Title: Caenorhabditis elegans ZK550.6 Probable phytanoyl-CoA dioxygenase

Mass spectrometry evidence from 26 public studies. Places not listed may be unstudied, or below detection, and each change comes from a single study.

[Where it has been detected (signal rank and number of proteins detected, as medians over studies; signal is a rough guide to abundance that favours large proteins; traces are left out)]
  intestine — #400 of 2100 (1 study)
  dauer larva — #830 of 3100 (1 study)
  L4 larva — #1400 of 6000 (1 study)
  whole body — #1400 of 5100 (7 studies, 950 to 2400)
  whole animal — #1300 of 4300 (5 studies, 290 to 1900)
  larva — #1300 of 3300 (1 study)
  adult worm — #1100 of 1900 (1 study)
  whole organism — #1900 of 4100 (6 studies, 450 to 3000)
  gravid adult — #2200 of 3400 (1 study)
  young adult — #2700 of 5200 (2 studies, 2500 to 2900)

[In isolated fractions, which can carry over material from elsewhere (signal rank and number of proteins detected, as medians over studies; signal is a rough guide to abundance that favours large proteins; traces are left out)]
  whole-animal lysate, insoluble fraction — #390 of 2700 (1 study)
  L4 larva, mitochondria — #670 of 5900 (1 study)
  whole-animal lysate, soluble fraction — #820 of 4000 (1 study)

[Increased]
  adult day 10 vs adult day 1, in single whole adult Caenorhabditis elegans worms: 4.4-fold (n=10)
  adult day 5 vs adult day 1, in single whole adult Caenorhabditis elegans worms: 3.4-fold (n=11)
  GCN1 mutant vs wild type, young, in polysome fraction of Caenorhabditis elegans: 1.6-fold (n=3)
  day 6 vs day 0, wild type, in insoluble protein aggregates from Caenorhabditis elegans: 1.6-fold (n=3)
  tif-1A RNAi vs control RNAi at adult day 12, in whole adult Caenorhabditis elegans worms fed E. coli HT115: 1.6-fold (n=5)

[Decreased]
  L3 larvae (exiting dauer) vs dauer larvae, in whole daf-2(e1370) mutant Caenorhabditis elegans larvae: 2.5-fold (n=3)
  200 µg/mL silica nanoparticles vs water mock control, in whole 4-day-old adult Caenorhabditis elegans EG1285 unc-47p::GFP GABAergic reporter worms: 3-fold (n=6)

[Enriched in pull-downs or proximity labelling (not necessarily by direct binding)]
  Hsp16.2 pull-down vs pre-immune serum control, at 37 °C, in antiserum co-immunoprecipitations from lysate of mixed-stage Caenorhabditis elegans worms: 2.6-fold (n=3)

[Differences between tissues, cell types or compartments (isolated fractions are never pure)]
  gonad vs intestine, single-worm tissue, in Caenorhabditis elegans: 9.8-fold lower (n=6)
  gonad vs intestine, in Caenorhabditis elegans: quantified only in intestine (n=3)